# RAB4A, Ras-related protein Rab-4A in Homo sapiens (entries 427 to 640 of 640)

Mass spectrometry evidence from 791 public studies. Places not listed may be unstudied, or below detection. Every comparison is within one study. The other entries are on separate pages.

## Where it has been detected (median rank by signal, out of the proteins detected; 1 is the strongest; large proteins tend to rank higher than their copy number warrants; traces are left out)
- iPSC-derived cardioids [rank 3100 of 4600 (1 study)]
- HUVEC-CS cells [rank 3500 of 5900 (1 study)]
- EGI-1 cells [rank 3500 of 5800 (1 study)]
- A1847 cells [rank 3000 of 4400 (1 study)]
- HFF-1 cells [rank 3400 of 5400 (3 studies, 2100 to 4000)]
- testis [rank 3500 of 5700 (1 study)]
- pericytes (Homo sapiens with Severe acute respiratory syndrome coronavirus 2) [rank 3700 of 6500 (1 study)]
- Hs 578T cells [rank 3500 of 5500 (1 study)]
- iPSC-derived cardiomyocytes [rank 3700 of 6200 (5 studies, 1600 to 4000)]
- LPS141 cells [rank 4200 of 8200 (1 study)]
- U2OS cells [rank 4000 of 7400 (7 studies, 2300 to 5200)]
- LM3 cells [rank 3400 of 5300 (1 study)]
- HEL92.1.7 cells [rank 3600 of 5800 (1 study)]
- A-498 cells [rank 4000 of 7400 (1 study)]
- A431 cells [rank 3700 of 6200 (2 studies, 2800 to 4600)]
- BT-474 cells [rank 4100 of 7700 (2 studies, 3100 to 5100)]
- Caco-2 cells (Homo sapiens with Severe acute respiratory syndrome coronavirus 2) [rank 3400 of 5100 (4 studies, 2900 to 3500)]
- Jurkat cells [rank 4100 of 7500 (8 studies, middle half 3600 to 4300)]
- transplanted colon organoids [rank 3200 of 4700 (1 study)]
- KYSE-270 cells [rank 4300 of 8300 (1 study)]
- HFFF-TERT fibroblasts (Homo sapiens with Human betaherpesvirus 5) [rank 4200 of 7800 (1 study)]
- breast [rank 3700 of 5900 (1 study)]
- aortic smooth muscle cells [rank 3500 of 5300 (1 study)]
- HEL cells [rank 3600 of 5500 (1 study)]
- HT-1080 cells [rank 4400 of 8200 (3 studies, 2900 to 5600)]
- Merkel cell carcinoma xenograft tumor (Homo sapiens with Mus musculus) [rank 5100 of 11000 (1 study)]
- pancreatic neuroendocrine neoplasm [rank 4100 of 7000 (1 study)]
- hTERT RPE-1 cells [rank 4300 of 7800 (2 studies, 3900 to 4800)]
- giant cell tumor of bone cells [rank 4100 of 7000 (1 study)]
- CD34+ hematopoietic stem/progenitor cells [rank 4100 of 7000 (1 study)]
- osteosarcoma cells [rank 4200 of 7100 (1 study)]
- DKFZ-BT40 cells [rank 3700 of 5600 (1 study)]
- A549 cells (Homo sapiens with Human adenovirus C serotype 5) [rank 3800 of 5600 (1 study)]
- exocrine pancreas parenchyma [rank 3800 of 5900 (1 study)]
- cultured breast cell line [rank 4200 of 6900 (1 study)]
- LM2 cells [rank 4300 of 7100 (1 study)]
- NB4 cells [rank 3900 of 6000 (1 study)]
- organotypic epidermis [rank 4200 of 6700 (1 study)]
- adrenal gland [rank 4000 of 6300 (3 studies, 430 to 4500)]
- cancer-associated fibroblasts [rank 4200 of 6700 (2 studies, 3900 to 4500)]
- PSN1 cells [rank 4900 of 8900 (1 study)]
- SU.86.86 cells [rank 4600 of 7900 (1 study)]
- RKO cells [rank 4200 of 6600 (4 studies, 1400 to 4500)]
- KM12SM cells [rank 4200 of 6700 (1 study)]
- cervical squamous cell carcinoma cells [rank 4100 of 6300 (1 study)]
- EA.hy926 cells [rank 4600 of 7900 (2 studies, 4300 to 4900)]
- BJ-5ta cells [rank 4200 of 6400 (1 study)]
- Ewing sarcoma cells [rank 4500 of 7300 (1 study)]
- lung tumor [rank 4400 of 6800 (2 studies)]
- MCF7 and T47D cells [rank 4600 of 7400 (1 study)]
- AsPC-1 cells [rank 4400 of 6700 (1 study)]
- TIG-3 cells [rank 4400 of 6700 (1 study)]
- HFFF2 cells [rank 4400 of 6700 (1 study)]
- NCI-H2030 cells [rank 4900 of 7900 (1 study)]
- iPSC-derived neural cells [rank 5000 of 8300 (1 study)]
- metastatic pancreatic ductal adenocarcinoma tumor [rank 4600 of 7000 (1 study)]
- kidney tubulointerstitium [rank 4600 of 6800 (1 study)]
- COR-L24 cells [rank 5100 of 8500 (1 study)]
- renal proximal tubular epithelial cells (Homo sapiens with BK polyomavirus) [rank 4400 of 6400 (1 study)]
- GAMG cells [rank 4700 of 7000 (2 studies, 4300 to 5000)]
- renal proximal tubular epithelial cells [rank 4500 of 6400 (1 study)]
- iPSC-derived neuronal cells [rank 5000 of 7600 (1 study)]
- head and neck squamous cell carcinoma tumor [rank 5600 of 9200 (1 study)]
- 1321N1 cells [rank 6100 of 11000 (1 study)]
- urothelial cells [rank 5100 of 7500 (1 study)]
- OCI-Ly1 cells [rank 5300 of 7900 (1 study)]
- BT-20 cells [rank 5400 of 8100 (1 study)]
- SK-MEL-28 cells [rank 6200 of 11000 (1 study)]
- urothelial cells (Homo sapiens with BK polyomavirus) [rank 5200 of 7500 (1 study)]
- SK-MEL-147 cells [rank 5500 of 8000 (1 study)]
- SNU-C5 cells (Homo sapiens with Escherichia coli) [rank 6400 of 9100 (1 study)]

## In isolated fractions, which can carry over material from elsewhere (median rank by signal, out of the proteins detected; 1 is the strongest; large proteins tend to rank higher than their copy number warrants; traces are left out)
- K562 cells, mitochondria insoluble fraction [rank 100 of 2700 (1 study)]
- THP-1 macrophages, lipid droplets [rank 130 of 1600 (1 study)]
- HEK293T cells, REEP5-positive ER membrane vesicles [rank 210 of 3700 (1 study)]
- NCCIT cells, membranes [rank 260 of 3400 (1 study)]
- MRC-5 cells, membranes [rank 140 of 870 (1 study)]
- HEK293T cells, lysosomes [rank 280 of 2600 (1 study)]
- SHEP21N cells, membranes [rank 330 of 3200 (1 study)]
- SUM159PT cells, lipid droplets [rank 150 of 620 (1 study)]
- liver, microsomes [rank 420 of 3800 (1 study)]
- HEK293T cells, microsomes [rank 650 of 6400 (1 study)]
- H69AR cells, membranes [rank 240 of 830 (1 study)]
- P493-6 cells, membranes [rank 460 of 2700 (1 study)]
- HEK293T cells, SEC61b-positive ER membrane vesicles [rank 400 of 1700 (1 study)]
- HEK293F cells, cytoplasm [rank 820 of 5700 (1 study)]
- IMR-5 cells, plasma membrane [rank 810 of 4500 (1 study)]
- SH-SY5Y cells, plasma membrane [rank 820 of 4600 (1 study)]
- A549 cells, late endosomes (Homo sapiens with Influenza A virus) [rank 1000 of 7200 (1 study)]
- ARPE-19 cells, early endosomes [rank 630 of 2600 (1 study)]
- IMR-90 cells, soluble fraction [rank 1100 of 7100 (1 study)]
- NB-EBC1 cells, plasma membrane [rank 970 of 5000 (1 study)]
- SK-N-BE(2)-C cells, plasma membrane [rank 960 of 4900 (1 study)]
- HEK293 cells, mitochondria [rank 1200 of 7000 (2 studies, 860 to 1600)]
- bronchial epithelial cells, mucus [rank 940 of 4000 (1 study)]
- nasal epithelial cells, mucus [rank 970 of 4000 (1 study)]
- NBL-S cells, plasma membrane [rank 1100 of 4800 (1 study)]
- induced pluripotent stem cells, mitochondria-enriched membranes [rank 910 of 3300 (1 study)]
- cerebral cortex, microvessels [rank 1200 of 6100 (1 study)]
- neuroblastoma xenograft, plasma membrane [rank 1100 of 4300 (1 study)]
- A549 cells, early endosomes (Homo sapiens with Influenza A virus) [rank 1500 of 7400 (1 study)]
- NLF cells, plasma membrane [rank 1200 of 4300 (1 study)]

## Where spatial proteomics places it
- Golgi apparatus, including endosome and lysosome [HCC827 cells, MCF7 cells, NCI-H322 cells, U251 cells]
- endosome [U2OS cells]
- cytoplasm [MRC-5 cells]

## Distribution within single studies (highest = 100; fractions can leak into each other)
- biliary tract cancer cell lines 100, ovary cancer cell lines 59, prostate cancer cell lines 54, endometrium cancer cell lines 53, down to haematopoietic and lymphoid cancer cell lines 29
- MDA-MB-157 cells 100, HCC1419 cells 87, CAL-51 cells 73, T47D cells 72, down to SUM149PT cells 49
- U-937 cells 100, ML-2 cells 95, MV4-11 cells 92, OCI-AML5 cells 92, down to RS4;11 cells 24
- Kasumi-10 cells 100, NALM-16 cells 99, COG-LL-332h cells 93, MN-60 cells 88, down to COG-LL-394h cells 9
- TT cells 100, KYSE-270 cells 53, SU.86.86 cells 42, COR-L24 cells 35
- HEK293T cells 100, SK-N-AS cells 68, CAL-33 cells 51, Jurkat cells 33
- adipocytes 100, white adipose tissue 48, stromal vascular fraction 39
- SNU-182 cells 100, HepG2 cells 81, Huh7 cells 80, PLC/PRF/5 cells 61, down to HLE cells 21
- MCF7 cells 100, SK-MEL-2 cells 59, K562 cells 56, NCI-H1975 cells 55, down to BLM cells 6
- OVSAHO cells 100, CaOV3 cells 94, KURAMOCHI cells 74, A2780 cells 58, down to ES-2 cells 39
- fractions of HEK293T cells: REEP5-positive ER membrane vesicles 100, microsomes 28, whole 10
- fractions of HEK293T cells: SEC61b-positive ER membrane vesicles 100, microsomes 40, whole 19
- fractions of MDA-MB-231 cells: small extracellular vesicles 100, large extracellular vesicles 80, blebbisomes 55, motile vesicles 48

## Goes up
- 22Rv1 prostate cancer cells vs benign RWPE-1 cells, both in MEM — human 22Rv1 prostate cancer cells vs human RWPE-1 benign prostate epithelial cells — 1.8-fold (n=3)
- thalidomide-degrader-resistant vs parental — human A1847 ovarian cancer cells — 1.6-fold (n=4)
- PR8 wild-type influenza A virus infection vs mock — human A549 cells — 1.6-fold (n=6)
- PR8 virus with NS1 F103/M106 infection vs mock — human A549 cells — 1.7-fold (n=6)
- osteogenic induction for 14 days vs growth medium (day 0), mock control cells — human ASC/TERT1 adipose-derived mesenchymal stem cells carrying an empty vector — 1.9-fold (n=3)
- 20 µM E2 vs untreated — human BT474 breast cancer cells — 1.5-fold (n=4)
- day 70 vs day 0 of differentiation — human cerebral organoids derived from stem cells — 1.6-fold (n=4)
- day 120 vs day 0 of differentiation — human cerebral organoids derived from stem cells — 1.7-fold (n=4)
- cortical organoids (IDMA medium) vs undifferentiated iPSCs — 10-week cortical organoids differentiated from human induced pluripotent stem cells vs human induced pluripotent stem cells (UCLiOO017-A-1 line) — 3.1-fold (n=3)
- cortical organoids (BrainPhys medium) vs undifferentiated iPSCs — 10-week cortical organoids differentiated from human induced pluripotent stem cells vs human induced pluripotent stem cells (UCLiOO017-A-1 line) — 2.9-fold (n=3)
- 60 days of differentiation vs undifferentiated stem cells — human neocortex-derived neuroepithelial stem cell cultures — 1.7-fold (n=3)
- 90 days of differentiation vs undifferentiated stem cells — human neocortex-derived neuroepithelial stem cell cultures — 1.9-fold (n=3)
- 120 days of differentiation vs undifferentiated stem cells — human neocortex-derived neuroepithelial stem cell cultures — 1.6-fold (n=2)
- embryoid bodies vs iPSCs — embryoid bodies differentiated from human hi12 iPSCs vs human hi12 induced pluripotent stem cells — 1.5-fold (n=3)
- TSPAN3 overexpression vs CD63 overexpression — extracellular vesicles from human HEK-293T cells — 1.7-fold (n=3)
- MG132 vs DMSO in cysteine-free medium — human HEK293T cells — 2.1-fold (n=4)
- LYSET knockout vs wild type — lysosomes purified from human HEK293T cells — 3.1-fold (n=3)
- 14 days on 2D polystyrene vs day 0 — CD34-positive hematopoietic stem cells from mobilized peripheral blood of healthy donors, expanded in vitro — 1.7-fold (n=4)
- 14 days on 3D PDMS scaffolds vs day 0 — CD34-positive hematopoietic stem cells from mobilized peripheral blood of healthy donors, expanded in vitro — 1.8-fold (n=4)
- induced hepatocytes vs iPSCs, both control — induced hepatocytes differentiated from human iPSCs in culture vs human induced pluripotent stem cells — 2.7-fold (n=5)
- day 1 vs day 0 of neuronal differentiation — H9 human embryonic stem cells differentiating into induced neurons by NGN2 induction — 1.5-fold (n=2)
- day 2 vs day 0 of neuronal differentiation — H9 human embryonic stem cells differentiating into induced neurons by NGN2 induction — 1.8-fold (n=2)
- day 4 vs day 0 of neuronal differentiation — H9 human embryonic stem cells differentiating into induced neurons by NGN2 induction — 1.9-fold (n=2)
- day 6 vs day 0 of neuronal differentiation — H9 human embryonic stem cells differentiating into induced neurons by NGN2 induction — 1.9-fold (n=2); this study has 3 more such comparisons
- 9 days of differentiation vs undifferentiated iPSCs — human iPSC-derived NGN2-induced glial-free excitatory neurons (igNeurons) differentiated from iPSCs — 2.4-fold (n=3)
- day 40 neurons vs undifferentiated iPSCs — human iPSC-derived NGN2-induced glial-free excitatory neurons (igNeurons) differentiated from iPSCs — 6.4-fold (n=3)
- day 7 of neuronal induction vs undifferentiated iPSCs — human iPSC-derived cells carrying doxycycline-inducible NGN2, cultured feeder-free — 2.2-fold (n=3)
- day 14 of neuronal induction vs undifferentiated iPSCs — human iPSC-derived cells carrying doxycycline-inducible NGN2, cultured feeder-free — 2.6-fold (n=3)
- iPSC-derived endothelial cells (day 21) vs undifferentiated iPSCs — human iPSC-derived endothelial cells vs human induced pluripotent stem cells — 1.8-fold (n=3)
- day 17 of differentiation vs day 0 — human induced pluripotent stem cells differentiated into keratinocytes in culture — 2-fold (n=5)
- day 3 of neuronal differentiation vs undifferentiated iPSCs — human KOLF2.1J iPSCs differentiated into neurons in culture — 2.2-fold (n=5)
- day 7 of neuronal differentiation vs undifferentiated iPSCs — human KOLF2.1J iPSCs differentiated into neurons in culture — 2.6-fold (n=5)
- day 10 of neuronal differentiation vs undifferentiated iPSCs — human KOLF2.1J iPSCs differentiated into neurons in culture — 2.5-fold (n=5)
- day 14 of neuronal differentiation vs undifferentiated iPSCs — human KOLF2.1J iPSCs differentiated into neurons in culture — 3.3-fold (n=5); this study has 2 more such comparisons
- day 11 of differentiation vs day 0 iPSCs — human Ff-I01 iPSCs differentiated into hepatocyte-like cells in 2D culture — 1.4-fold (n=3)
- day 13 of differentiation vs day 0 iPSCs — human Ff-I01 iPSCs differentiated into hepatocyte-like cells in 2D culture — 2-fold (n=3)
- day 17 of differentiation vs day 0 iPSCs — human Ff-I01 iPSCs differentiated into hepatocyte-like cells in 2D culture — 2.9-fold (n=2)
- day 21 of differentiation vs day 0 iPSCs — human Ff-I01 iPSCs differentiated into hepatocyte-like cells in 2D culture — 2-fold (n=3)
- imatinib-resistant ImR vs parental K562, both drug-free — human K562 chronic myeloid leukemia cells and their imatinib-resistant derivative ImR — 1.5-fold (n=4)
- LNCaP prostate cancer cells vs benign RWPE-1 cells, both in MEM — human LNCaP prostate cancer cells vs human RWPE-1 benign prostate epithelial cells — 1.5-fold (n=3)
- 10 nM R1881 vs ethanol vehicle — human LNCaP cells grown in charcoal-stripped serum medium — 2.9-fold (n=3)
- day 15 of differentiation vs day 0, wild type — human LUHMES cells differentiated towards neurons in culture — 2.2-fold (n=3)
- STARD7 shRNA knockdown vs control shRNA — human MCF7 breast cancer cells — 1.6-fold (n=3)
- long-term estrogen-deprived (LTED) cells in their own estrogen-free medium vs parental cells in normal medium — human MCF7 breast cancer cells — 1.6-fold (n=3)
- long-term estrogen deprivation vs parental regular medium — human MCF7 breast cancer cells — 1.6-fold (n=3)
- palbociclib (7 days) vs DMSO, in serum-containing medium — human MDA-MB-231 breast cancer cells — 1.7-fold (n=2)
- palbociclib (7 days) vs DMSO, serum-free medium for the last 24 h — human MDA-MB-231 breast cancer cells — 1.5-fold (n=3)
- day 2 vs day 0 of adipogenic induction, no inhibitor — human mesenchymal stem cells during induced adipogenic differentiation — 2.2-fold (n=3)
- E14 (1 µM, 18 h) vs DMSO — human MM.1S multiple myeloma cells — 1.7-fold (n=4)
- palbociclib alone (enlarged) vs palbociclib plus Torin1 for 6 days — human RPE1 cells arrested in G1 with palbociclib — 1.3-fold (n=3)
- 2 days after wounding vs 1 day after wounding — full-thickness skin biopsies from leg wounds of healthy older adults — 1.5-fold (n=14)
- TNF plus cycloheximide (4 h) vs before treatment — culture supernatant of human THP-1 cells — 2.9-fold (n=4)
- TNF plus cycloheximide (24 h) vs before treatment — culture supernatant of human THP-1 cells — 2.5-fold (n=4)
- 2% DMSO vs N2B27 medium without DMSO — human naive pluripotent stem cells differentiated in 2D culture toward trophectoderm — 1.7-fold
- 1 nM R1881 for 28 h vs DMSO — human VCaP prostate cancer cells after 2 days in hormone-deprived medium — 1.6-fold (n=3)

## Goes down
- BRAF-inhibitor-resistant A375R vs parental A375, both DMSO-treated — BRAF-inhibitor-resistant human A375R melanoma cells selected with PLX4032 vs human A375 melanoma cells — 1.5-fold (n=4)
- SARS-CoV-2 infection vs mock — primary human brain astrocytes cultured from healthy cortical tissue — 1.5-fold (n=3)
- HIV-1 and SARS-CoV-2 co-infection vs mock — primary human brain astrocytes cultured from healthy cortical tissue — 1.4-fold (n=3)
- TNFa-mix vs untreated — human Caco-2 cells — 1.6-fold (n=6)
- alpha variant SARS-CoV-2 (7 days) vs not infected — human Calu-3 lung adenocarcinoma cells — 1.4-fold (n=3)
- development group (neonates and infants) vs children and adults — brain microvessels isolated from post-mortem human cortex — 3-fold (n=10)
- primary colorectal cancer tumour vs normal colon tissue — formalin-fixed paraffin-embedded tissue from colorectal cancer patients — 1.5-fold (n=16)
- TGFB1 (10 ng/mL, 48 h) vs untreated — human HCCLM3 hepatocellular carcinoma cells — 1.6-fold (n=3)
- TSPAN2 overexpression vs CD63 overexpression — extracellular vesicles from human HEK-293T cells — 3.4-fold (n=3)
- PNPLA3-I148M vs wild-type PNPLA3 — human Hep3B hepatoma cells with endogenous PNPLA3 (HiBiT-tagged) — 1.3-fold (n=8)
- venetoclax-azacitidine resistant subline vs parental — human HL-60 acute myeloid leukemia cells — 1.5-fold (n=4)
- 25 µM mitragynine (24 h) vs DMSO vehicle — human HT-29 colorectal adenocarcinoma cells — 1.5-fold (n=5)
- day 4 of differentiation vs day 0 iPSCs — human Ff-I01 iPSCs differentiated into hepatocyte-like cells in 2D culture — 1.7-fold (n=2)
- day 7 of differentiation vs day 0 iPSCs — human Ff-I01 iPSCs differentiated into hepatocyte-like cells in 2D culture — 1.7-fold (n=3)
- chronic BRAF-inhibitor resistant vs parental, both DMSO-treated — human K029A melanoma cells — 2.1-fold (n=3)
- miR-200c knockout vs wild type, both treated with 5 µM doxorubicin for 6 h — human MCF7 breast cancer cells — 1.7-fold (n=3)
- co-culture with neural progenitor cells vs spheroids alone — human MCF-7 breast cancer cells FACS-sorted from 3D spheroids — 1.3-fold (n=4)
- radioresistant vs parental (radiosensitive) — human MDA-MB-231 triple-negative breast cancer cells — 3.2-fold (n=3)
- day 59 duct-like organoids vs day 13 pancreatic progenitors — pancreatic cells differentiated in vitro from human embryonic stem cell line HUES8 — 1.5-fold (n=3)
- long-term zinc treatment vs untreated — human PC-3 prostate cancer cells — 2.7-fold (n=3)
- 39 °C vs 37 °C in non-silencing control cells — human U-2 OS osteosarcoma cells — 3.8-fold (n=4)

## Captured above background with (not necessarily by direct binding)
- 3xFLAG-AMBRA1 pull-down vs 3xFLAG alone — anti-FLAG pull-downs from human BT-12 atypical teratoid rhabdoid tumor cells — quantified only in BT12 AMBRA1 (n=5)
- FLAG-ACAD11 pull-down vs empty vector control pull-down — anti-FLAG pull-downs from human HEK293 cells — 6.7-fold (n=5)
- endosome APEX2 (2xFYVE) vs cytosolic APEX2 (NES) — streptavidin pull-downs of APEX2-biotinylated proteins from human HEK293T cells — 3.6-fold (n=3)
- Af1521 beads vs empty beads, with wild-type PARP14 expressed — Af1521 macrodomain pull-downs from human HEK293T cells expressing YFP-PARP14 vs empty control-bead pull-downs from human HEK293T cells expressing YFP-PARP14 — quantified only in WT Af1521 (n=5, technical repeats)
- FLAG-USP19 pull-down vs FLAG-MXRA8 pull-down — anti-FLAG pull-downs from human HEK293T cells — quantified only in USP19 bait (n=4)
- PLD3-FLAG pull-down vs untagged PLD3 control — anti-FLAG pull-downs from human HEK293T cells co-expressing PLD3 and FICD — 6.5-fold (n=3)
- TOMM22-FLAG pull-down vs empty vector pull-down — anti-FLAG pull-downs from mitochondria of human HEK293T cells — 3-fold (n=4)

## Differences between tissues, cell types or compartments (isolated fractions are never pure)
- late vs early endosomes, infected without amphotericin B — Homo sapiens A549 cells — 1.6-fold higher (n=3)
- primary adipocytes vs stromal vascular fraction — Homo sapiens — 2-fold higher (n=7)
- membrane/organelle fraction vs cytosol, resting cells — Homo sapiens CD4+ T cells — 2.2-fold higher (n=3)
- FOXJ1-positive vs FOXJ1-negative epithelium — laser-microdissected epithelial cells from human fallopian tube lesions and high-grade serous carcinoma — 1.7-fold higher (n=25)
- foreskin fibroblasts vs HS980 embryonic stem cells — Homo sapiens — 1.5-fold higher (n=3)
- immortalized HCMEC/D3 cells vs primary HBMVEC — Homo sapiens — 1.8-fold lower (n=3)
- nuclear fraction vs cytoplasmic fraction — Homo sapiens HEK293F cells — 4.7-fold lower (n=4)
- microsomes vs cell lysate — human HEK293T cells expressing cleavable epitope-tagged REEP5 — 2.7-fold higher (n=3)
- microsomes vs cell lysate — human HEK293T cells expressing cleavable epitope-tagged SEC61b — 2-fold higher (n=3)
- HepG2 cells vs PH5CH hepatocytes — Homo sapiens — 2.5-fold higher (n=3)
- neurites vs somata, wild-type ZNF804A — Homo sapiens iPSC-derived cortical neurons — 2.2-fold higher (n=5)
- MoVes vs small EVs — extracellular vesicles from human MDA-MB-231 breast cancer cells — 2-fold lower (n=3)

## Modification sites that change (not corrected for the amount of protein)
- K36 acetylation (P20338): HDAC3 knockout with catalytically inactive HDAC3 vs wild type — human HAP1 cells — 1.4-fold lower (n=3)